== TGGT1_226570, Uncharacterized protein in Toxoplasma gondii ==

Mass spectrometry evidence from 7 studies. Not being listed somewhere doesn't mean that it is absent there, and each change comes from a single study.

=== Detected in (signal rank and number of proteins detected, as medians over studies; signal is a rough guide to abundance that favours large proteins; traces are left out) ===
cultured cells: no. 520 of 2600 (1 study)
tachyzoites: no. 670 of 4400 (3 studies, 630 to 1200)

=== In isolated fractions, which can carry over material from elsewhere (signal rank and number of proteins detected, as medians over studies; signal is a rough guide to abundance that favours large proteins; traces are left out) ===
tachyzoites, cytoskeleton: no. 170 of 980 (1 study)

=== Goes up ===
Toxoplasma gondii infection vs uninfected, in cultured human cells: quantified only in infected (n=6)

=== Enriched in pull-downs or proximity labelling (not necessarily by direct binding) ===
TgTEP-TurboID vs wild type, 30 min biotin, in streptavidin pull-downs of biotinylated proteins from Toxoplasma gondii RH tachyzoites: quantified only in TgTEP-TurboID 30 min (n=3)